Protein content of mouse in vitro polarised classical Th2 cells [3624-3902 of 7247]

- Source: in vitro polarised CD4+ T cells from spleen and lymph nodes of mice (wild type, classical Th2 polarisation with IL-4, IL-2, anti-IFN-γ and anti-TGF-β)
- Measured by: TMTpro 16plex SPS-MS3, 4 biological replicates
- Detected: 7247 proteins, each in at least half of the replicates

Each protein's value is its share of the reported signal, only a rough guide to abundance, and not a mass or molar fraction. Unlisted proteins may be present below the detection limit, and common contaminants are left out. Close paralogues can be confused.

- 3-ketodihydrosphingosine reductase (Kdsr)	42 ppm
- Alpha-endosulfine (Ensa)	42 ppm
- CDKN1A interacting zinc finger protein 1 (Ciz1)	42 ppm
- CST complex subunit STN1 (Stn1)	42 ppm
- TNF receptor-associated factor 2 (Traf2)	42 ppm
- NFU1 iron-sulfur cluster scaffold homolog, mitochondrial (Nfu1)	42 ppm
- DnaJ homolog subfamily B member 6 (Dnajb6)	42 ppm
- Zinc finger protein 609 (Znf609)	42 ppm
- Guanylate-binding protein 9 (Gbp9)	42 ppm
- Cholesin (Chlsn)	42 ppm
- Double-stranded RNA-binding protein Staufen homolog 1 (Stau1)	42 ppm
- Lysosomal protective protein (Ctsa)	42 ppm
- Uridine-cytidine kinase 2 (Uck2)	42 ppm
- Long-chain-fatty-acid--CoA ligase 1 (Acsl1)	42 ppm
- tRNA-splicing endonuclease subunit Sen2 (Tsen2)	42 ppm
- Stromal interaction molecule 1 (Stim1)	42 ppm
- Zinc transporter ZIP10 (Slc39a10)	42 ppm
- HECT domain E3 ubiquitin protein ligase 4 (Hectd4)	42 ppm
- T-box transcription factor TBX21 (Tbx21)	42 ppm
- TAF6-like RNA polymerase II p300/CBP-associated factor-associated factor 65 kDa subunit 6L (Taf6l)	42 ppm
- Aspartate--tRNA ligase, mitochondrial (Dars2)	42 ppm
- E3 ubiquitin-protein ligase RNF123 (Rnf123)	42 ppm
- Telomeric repeat-binding factor 2 (Terf2)	42 ppm
- Fatty-acid amide hydrolase 1 (Faah)	42 ppm
- Bcl-2-like protein 1 (Bcl2l1)	42 ppm
- WD and tetratricopeptide repeats protein 1 (Wdtc1)	42 ppm
- rRNA N(6)-adenosine-methyltransferase ZCCHC4 (Zcchc4)	42 ppm
- Leucine-rich repeat-containing protein 57 (Lrrc57)	42 ppm
- AP-3 complex subunit sigma-1 (Ap3s1)	42 ppm
- 1-phosphatidylinositol 4,5-bisphosphate phosphodiesterase beta-3 (Plcb3)	42 ppm
- Chitinase domain-containing protein 1 (Chid1)	42 ppm
- Nonsense-mediated mRNA decay factor SMG7 (Smg7)	42 ppm
- Vesicle transport protein USE1 (Use1)	42 ppm
- Serine/threonine-protein kinase TAO1 (Taok1)	41 ppm
- Cyclin-dependent kinases regulatory subunit 2 (Cks2)	41 ppm
- Phosphatidate cytidylyltransferase, mitochondrial (Tamm41)	41 ppm
- Dolichyl pyrophosphate Glc1Man9GlcNAc2 alpha-1,3-glucosyltransferase (Alg8)	41 ppm
- Ferritin light chain 1 (Ftl1)	41 ppm
- F-box only protein 6 (Fbxo6)	41 ppm
- Glycoprotein-N-acetylgalactosamine 3-beta-galactosyltransferase 1 (C1galt1)	41 ppm
- Bifunctional methylenetetrahydrofolate dehydrogenase/cyclohydrolase 2, mitochondrial (Mthfd2l)	41 ppm
- Transcription factor JunD (Jund)	41 ppm
- Atypical kinase COQ8B, mitochondrial (Coq8b)	41 ppm
- Zinc finger HIT domain-containing protein 3 (Znhit3)	41 ppm
- SH2 domain-containing protein 3C (Sh2d3c)	41 ppm
- Procollagen galactosyltransferase 1 (Colgalt1)	41 ppm
- Membrane-associated progesterone receptor component 1 (Pgrmc1)	41 ppm
- Ubiquitin carboxyl-terminal hydrolase 3 (Usp3)	41 ppm
- KH domain-containing RNA-binding protein QKI (Qki)	41 ppm
- 1-acyl-sn-glycerol-3-phosphate acyltransferase delta (Agpat4)	41 ppm
- Zinc finger protein 280D (Znf280d)	41 ppm
- Protein Spindly (Spdl1)	41 ppm
- Armadillo repeat-containing X-linked protein 3 (Armcx3)	41 ppm
- Lipoma-preferred partner homolog (Lpp)	41 ppm
- DNA-directed RNA polymerase III subunit RPC4 (Polr3d)	41 ppm
- RAD50-interacting protein 1 (Rint1)	41 ppm
- 1-acyl-sn-glycerol-3-phosphate acyltransferase epsilon (Agpat5)	41 ppm
- Round spermatid basic protein 1-like (Rsbn1l)	41 ppm
- Uncharacterized protein C11orf98 homolog (Q9D937)	41 ppm
- EPM2A-interacting protein 1 (Epm2aip1)	41 ppm
- Vacuolar protein sorting-associated protein 41 homolog (Vps41)	41 ppm
- Small ribosomal subunit protein mS25 (Mrps25)	41 ppm
- Peroxisomal N(1)-acetyl-spermine/spermidine oxidase (Paox)	41 ppm
- ATP-dependent RNA helicase DDX3X (Ddx3x/D1Pas1)	41 ppm
- Prolyl-tRNA synthetase associated domain-containing protein 1 (Prorsd1)	41 ppm
- COX assembly mitochondrial protein homolog (Cmc1)	41 ppm
- Motile sperm domain-containing protein 2 (Mospd2)	41 ppm
- G/T mismatch-specific thymine DNA glycosylase (Tdg)	41 ppm
- Chronophin (Pdxp)	41 ppm
- ER membrane protein complex subunit 3 (Emc3)	41 ppm
- SWI/SNF-related matrix-associated actin-dependent regulator of chromatin subfamily A-like protein 1 (Smarcal1)	41 ppm
- Erythroid differentiation-related factor 1 (Edrf1)	41 ppm
- rRNA-processing protein UTP23 homolog (Utp23)	41 ppm
- Interferon-induced, double-stranded RNA-activated protein kinase (Eif2ak2)	41 ppm
- Small COPII coat GTPase SAR1A (Sar1a)	41 ppm
- WD repeat-containing protein 11 (Wdr11)	41 ppm
- Transportin-2 (Tnpo2)	41 ppm
- AT-rich interactive domain-containing protein 5B (Arid5b)	40 ppm
- Myosin phosphatase Rho-interacting protein (Mprip)	40 ppm
- Galectin-9 (Lgals9)	40 ppm
- Mixed lineage kinase domain-like protein (Mlkl)	40 ppm
- CDK2-associated and cullin domain-containing protein 1 (Cacul1)	40 ppm
- Tyrosyl-DNA phosphodiesterase 2 (Tdp2)	40 ppm
- Zinc finger protein Aiolos (Ikzf3)	40 ppm
- YTH domain-containing family protein 3 (Ythdf3)	40 ppm
- Consortin (Cnst)	40 ppm
- Vacuolar protein sorting 13D (Vps13d)	40 ppm
- Conserved oligomeric Golgi complex subunit 5 (Cog5)	40 ppm
- Histone deacetylase 2 (Hdac2)	40 ppm
- E3 SUMO-protein ligase CBX4 (Cbx4)	40 ppm
- FHF complex subunit HOOK interacting protein 2A (Fhip2a)	40 ppm
- Ubiquinone biosynthesis protein COQ4 homolog, mitochondrial (Coq4)	40 ppm
- Zinc finger MYND domain-containing protein 11 (Zmynd11)	40 ppm
- Replication protein A 32 kDa subunit (Rpa2)	40 ppm
- Vesicle-associated membrane protein 7 (Vamp7)	40 ppm
- Activating signal cointegrator 1 complex subunit 2 (Ascc2)	40 ppm
- N-alpha-acetyltransferase 40 (Naa40)	40 ppm
- Protein AF-9 (Mllt3)	40 ppm
- Protein pelota homolog (Pelo)	40 ppm
- Protein yippee-like 5 (Ypel5)	40 ppm
- Probable phospholipid-transporting ATPase IIB (Atp9b)	40 ppm
- Lysine-specific demethylase 6A (Kdm6a)	40 ppm
- Heat shock 70 kDa protein 1A (Hspa1a/Hspa1b)	40 ppm
- Methionine--tRNA ligase, mitochondrial (Mars2)	40 ppm
- Kinesin-like protein KIF1C (Kif1c)	40 ppm
- DNA methyltransferase 1-associated protein 1 (Dmap1)	40 ppm
- Ubiquinone biosynthesis O-methyltransferase, mitochondrial (Coq3)	40 ppm
- Hepatocyte growth factor-regulated tyrosine kinase substrate (Hgs)	40 ppm
- Choline-phosphate cytidylyltransferase A (Pcyt1a)	40 ppm
- Large ribosomal subunit protein uL3m (Mrpl3)	40 ppm
- Mediator of RNA polymerase II transcription subunit 16 (Med16)	40 ppm
- FGFR1 oncogene partner 2 homolog (Fgfr1op2)	40 ppm
- Golgi SNAP receptor complex member 2 (Gosr2)	40 ppm
- Ubiquitin-like protein 3 (Ubl3)	40 ppm
- Nitric oxide synthase-interacting protein (Nosip)	40 ppm
- Tapasin-related protein (Tapbpl)	40 ppm
- Large ribosomal subunit protein uL22m (Mrpl22)	40 ppm
- Outer dense fiber protein 2 (Odf2)	40 ppm
- SKA complex subunit 3 (Ska3)	40 ppm
- Glutathione S-transferase omega-1 (Gsto1)	40 ppm
- 40S small subunit processome assembly factor 1 (Fsaf1)	40 ppm
- Ribonuclease T2-B (Rnaset2b/Rnaset2a)	40 ppm
- Nucleoredoxin (Nxn)	40 ppm
- Procollagen-lysine,2-oxoglutarate 5-dioxygenase 2 (Plod2)	39 ppm
- Caspase activity and apoptosis inhibitor 1 (Caap1)	39 ppm
- Ras-related protein Rap-1A (Rap1a)	39 ppm
- Xyloside xylosyltransferase 1 (Xxylt1)	39 ppm
- Transmembrane protein 59 (Tmem59)	39 ppm
- Cytochrome P450 2S1 (Cyp2s1)	39 ppm
- Mitochondrial inner membrane m-AAA protease component AFG3L1 (Afg3l1)	39 ppm
- Histocompatibility 2, Q region locus 4 (H2-Q4)	39 ppm
- H/ACA ribonucleoprotein complex non-core subunit NAF1 (Naf1)	39 ppm
- Bromodomain-containing protein 9 (Brd9)	39 ppm
- Acetyl-coenzyme A synthetase, cytoplasmic (Acss2)	39 ppm
- Signal peptidase complex catalytic subunit SEC11A (Sec11a)	39 ppm
- Tumor susceptibility gene 101 protein (Tsg101)	39 ppm
- Solute carrier family 2, facilitated glucose transporter member 1 (Slc2a1)	39 ppm
- Thiosulfate sulfurtransferase/rhodanese-like domain-containing protein 2 (Tstd2)	39 ppm
- Transmembrane protein 43 (Tmem43)	39 ppm
- Kinetochore protein Spc25 (Spc25)	39 ppm
- Coiled-coil domain-containing protein 137 (Ccdc137)	39 ppm
- WD repeat-containing protein 81 (Wdr81)	39 ppm
- F-box only protein 38 (Fbxo38)	39 ppm
- Rootletin (Crocc)	39 ppm
- Ankyrin repeat domain-containing protein 11 (Ankrd11)	39 ppm
- Integrator complex assembly factor WDR73 (Wdr73)	39 ppm
- Trafficking protein particle complex subunit 10 (Trappc10)	39 ppm
- Tyrosine-protein kinase ITK/TSK (Itk)	39 ppm
- Active breakpoint cluster region-related protein (Abr)	39 ppm
- Rab9 effector protein with kelch motifs (Rabepk)	39 ppm
- Protein phosphatase 1 regulatory subunit 21 (Ppp1r21)	39 ppm
- Acidic fibroblast growth factor intracellular-binding protein (Fibp)	39 ppm
- Cerebral cavernous malformations protein 2 homolog (Ccm2)	39 ppm
- Multifunctional procollagen lysine hydroxylase and glycosyltransferase LH3 (Plod3)	39 ppm
- Ataxin-3 (Atxn3)	39 ppm
- NAD-dependent protein deacylase sirtuin-6 (Sirt6)	39 ppm
- Signal transducing adapter molecule 1 (Stam)	39 ppm
- Holliday junction recognition protein (Hjurp)	39 ppm
- Ribosomal oxygenase 1 (Riox1)	39 ppm
- DNA-directed RNA polymerase III subunit RPC3 (Polr3c)	39 ppm
- 18S rRNA (guanine-N(7))-methyltransferase (Bud23)	39 ppm
- Kinase D-interacting substrate of 220 kDa (Kidins220)	39 ppm
- Thioredoxin reductase 2, mitochondrial (Txnrd2)	39 ppm
- Glutaredoxin-related protein 5, mitochondrial (Glrx5)	39 ppm
- E3 ubiquitin-protein ligase RNF14 (Rnf14)	39 ppm
- PHD finger protein 10 (Phf10)	39 ppm
- Medium-chain specific acyl-CoA dehydrogenase, mitochondrial (Acadm)	39 ppm
- Protein Jade-3 (Jade3)	38 ppm
- CDP-diacylglycerol--inositol 3-phosphatidyltransferase (Cdipt)	38 ppm
- NGFI-A-binding protein 1 (Nab1)	38 ppm
- Pantothenate kinase 2, mitochondrial (Pank2)	38 ppm
- Large ribosomal subunit protein mL41 (Mrpl41)	38 ppm
- Protein deacetylase HDAC6 (Hdac6)	38 ppm
- Z-DNA-binding protein 1 (Zbp1)	38 ppm
- Trafficking protein particle complex subunit 3 (Trappc3)	38 ppm
- Uncharacterized protein C19orf47 homolog (Q8R3Y5)	38 ppm
- Nicotinamide/nicotinic acid mononucleotide adenylyltransferase 1 (Nmnat1)	38 ppm
- N-acetylgalactosamine-6-sulfatase (Galns)	38 ppm
- Hormone-sensitive lipase (Lipe)	38 ppm
- NEDD4-binding protein 2-like 2 (N4bp2l2)	38 ppm
- Delta-1-pyrroline-5-carboxylate dehydrogenase, mitochondrial (Aldh4a1)	38 ppm
- UDP-glucuronic acid decarboxylase 1 (Uxs1)	38 ppm
- E3 ubiquitin-protein ligase makorin-1 (Mkrn1)	38 ppm
- Cytochrome b5 reductase 4 (Cyb5r4)	38 ppm
- Death domain-associated protein 6 (Daxx)	38 ppm
- Mitochondrial intermediate peptidase (Mipep)	38 ppm
- Cysteine desulfurase (Nfs1)	38 ppm
- Y+L amino acid transporter 2 (Slc7a6)	38 ppm
- Receptor expression-enhancing protein 5 (Reep5)	38 ppm
- TOX high mobility group box family member 4 (Tox4)	38 ppm
- Krueppel-like factor 13 (Klf13)	38 ppm
- Enoyl-CoA delta isomerase 2 (Eci2)	38 ppm
- CD82 antigen (Cd82)	38 ppm
- Immunity-related GTPase family Q protein (Irgq)	38 ppm
- Probable ribonuclease ZC3H12D (Zc3h12d)	38 ppm
- Ataxin-7-like protein 3B (Atxn7l3b)	38 ppm
- WD repeat-containing protein 76 (Wdr76)	38 ppm
- GDP-fucose protein O-fucosyltransferase 1 (Pofut1)	38 ppm
- Influenza virus NS1A-binding protein homolog (Ivns1abp)	38 ppm
- DNA-directed RNA polymerase II subunit RPB3 (Polr2c)	38 ppm
- Actin-related protein 2/3 complex subunit 5-like protein (Arpc5l)	38 ppm
- Endothelial differentiation-related factor 1 (Edf1)	38 ppm
- Kinesin-like protein KIF1B (Kif1b)	37 ppm
- GTPase IMAP family member 6 (Gimap6)	37 ppm
- Sequestosome-1 (Sqstm1)	37 ppm
- Golgi phosphoprotein 3 (Golph3)	37 ppm
- DNA damage-binding protein 2 (Ddb2)	37 ppm
- Oxidized purine nucleoside triphosphate hydrolase (Nudt1)	37 ppm
- Secretory carrier-associated membrane protein 2 (Scamp2)	37 ppm
- TatD DNase domain containing 2 (Tatdn2)	37 ppm
- Peregrin (Brpf1)	37 ppm
- TBC1 domain family member 17 (Tbc1d17)	37 ppm
- Protein ZNRD2 (Znrd2)	37 ppm
- Ubiquitin-like modifier-activating enzyme 7 (Uba7)	37 ppm
- TIMELESS-interacting protein (Tipin)	37 ppm
- Ubiquinol-cytochrome c reductase complex assembly factor 2 (Uqcc2)	37 ppm
- G patch domain-containing protein 11 (Gpatch11)	37 ppm
- Spindle and centriole-associated protein 1 (Spice1)	37 ppm
- Non-lysosomal glucosylceramidase (Gba2)	37 ppm
- Propionyl-CoA carboxylase beta chain, mitochondrial (Pccb)	37 ppm
- Multifunctional methyltransferase subunit TRM112-like protein (Trmt112)	37 ppm
- N-acetyltransferase ESCO1 (Esco1)	37 ppm
- MICOS complex subunit Mic25 (Chchd6)	37 ppm
- Interferon-inducible GTPase 1 (Iigp1)	37 ppm
- GTP-binding protein GEM (Gem)	37 ppm
- Glutaredoxin-2, mitochondrial (Glrx2)	37 ppm
- mRNA (2'-O-methyladenosine-N(6)-)-methyltransferase (Pcif1)	37 ppm
- Dynactin subunit 6 (Dctn6)	37 ppm
- Pyridoxal phosphate homeostasis protein (Plpbp)	37 ppm
- Survival motor neuron protein (Smn1)	37 ppm
- AMSH-like protease (Stambpl1)	37 ppm
- Serine/threonine-protein phosphatase 2A 56 kDa regulatory subunit epsilon isoform (Ppp2r5e)	37 ppm
- GPI-anchor transamidase component PIGT (Pigt)	37 ppm
- Ubiquitin recognition factor in ER-associated degradation protein 1 (Ufd1)	37 ppm
- E3 ubiquitin-protein ligase synoviolin (Syvn1)	37 ppm
- Trinucleotide repeat-containing gene 6B protein (Tnrc6b)	37 ppm
- Isoaspartyl peptidase/L-asparaginase (Asrgl1)	37 ppm
- Alpha-1,3-mannosyl-glycoprotein 2-beta-N-acetylglucosaminyltransferase (Mgat1)	37 ppm
- E3 ubiquitin-protein ligase RNF114 (Rnf114)	37 ppm
- PR domain zinc finger protein 2 (Prdm2)	37 ppm
- Transcription initiation factor TFIID subunit 2 (Taf2)	37 ppm
- Peptidyl-tRNA hydrolase 2, mitochondrial (Ptrh2)	37 ppm
- Ras-related protein Rab-24 (Rab24)	37 ppm
- Selenocysteine insertion sequence-binding protein 2 (Secisbp2)	37 ppm
- Polypeptide N-acetylgalactosaminyltransferase 2 (Galnt2)	37 ppm
- Transmembrane 9 superfamily member 4 (Tm9sf4)	37 ppm
- Diphthine methyltransferase (Dph7)	37 ppm
- 2-(3-amino-3-carboxypropyl)histidine synthase subunit 2 (Dph2)	37 ppm
- Glycogen phosphorylase, liver form (Pygl)	37 ppm
- MICOS complex subunit MIC13 (Micos13)	37 ppm
- STAGA complex 65 subunit gamma (Supt7l)	37 ppm
- Polypeptide N-acetylgalactosaminyltransferase 12 (Galnt12)	37 ppm
- Cilia- and flagella-associated protein 36 (Cfap36)	37 ppm
- Papillary Renal Cell carcinoma (Translocation-associated) (Prcc)	37 ppm
- 3-oxoacyl-[acyl-carrier-protein] reductase (Cbr4)	37 ppm
- Galectin-7 (Lgals7)	37 ppm
- NADH dehydrogenase [ubiquinone] 1 alpha subcomplex subunit 10, mitochondrial (Ndufa10)	37 ppm
- Vacuolar protein-sorting-associated protein 25 (Vps25)	36 ppm
- Glutamine amidotransferase-like class 1 domain-containing protein 3, mitochondrial (Gatd3)	36 ppm
- Phosphatidylinositide phosphatase SAC2 (Inpp5f)	36 ppm
- Isobutyryl-CoA dehydrogenase, mitochondrial (Acad8)	36 ppm
- BTB/POZ domain-containing adapter for CUL3-mediated RhoA degradation protein 3 (Kctd10)	36 ppm
- TATA-box-binding protein (Tbp/Tbpl2)	36 ppm
- Annexin A1 (Anxa1)	36 ppm
- SWI/SNF-related matrix-associated actin-dependent regulator of chromatin subfamily B member 1 (Smarcb1)	36 ppm
- Protein NDRG2 (Ndrg2)	36 ppm
- Syndecan-4 (Sdc4)	36 ppm
- Docking protein 1 (Dok1)	36 ppm
- Ubiquitin-like protein NEDD8 (Nedd8)	36 ppm
- Caspase-7 (Casp7)	36 ppm
- Inositol-tetrakisphosphate 1-kinase (Itpk1)	36 ppm
- E3 SUMO-protein ligase NSE2 (Nsmce2)	36 ppm
- Mothers against decapentaplegic homolog 2 (Smad2)	36 ppm
- Segment polarity protein dishevelled homolog DVL-2 (Dvl2)	36 ppm
- Voltage-gated hydrogen channel 1 (Hvcn1)	36 ppm
- ATP-dependent (S)-NAD(P)H-hydrate dehydratase (Naxd)	36 ppm
- RING finger protein unkempt homolog (Unk)	36 ppm
- General transcription factor 3C polypeptide 6 (Gtf3c6)	36 ppm
- Sodium- and chloride-dependent taurine transporter (Slc6a6)	36 ppm